== Glycine max LOC100803170 Ubiquitin thioesterase [I1ME83] ==

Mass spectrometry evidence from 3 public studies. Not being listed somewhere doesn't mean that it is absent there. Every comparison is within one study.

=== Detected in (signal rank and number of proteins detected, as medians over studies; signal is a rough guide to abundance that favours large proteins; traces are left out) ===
* seed  #1200 of 3500 (1 study)
* root  #1800 of 5500 (1 study)
* leaf  #2800 of 7200 (1 study)